# Bos taurus Ribosome biogenesis protein BRX1 homolog (BRIX1)

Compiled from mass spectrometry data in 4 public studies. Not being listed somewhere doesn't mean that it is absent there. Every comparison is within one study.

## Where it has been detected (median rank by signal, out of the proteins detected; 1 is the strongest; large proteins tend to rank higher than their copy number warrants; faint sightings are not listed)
granulosa cells: rank 1800 of 4100 (1 study)
myoblasts: rank 2000 of 4800 (1 study)
MDBK cells (Bos taurus with Caprine alphaherpesvirus 1): rank 2000 of 3100 (1 study)
MDBK cells: rank 2000 of 3100 (1 study)
anterior pituitary: rank 2300 of 3800 (1 study)

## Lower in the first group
conventional differentiation medium vs undifferentiated myoblasts in myoblast medium, in primary bovine myoblast lines derived from skeletal muscle and expanded in culture: 1.7× (n=2)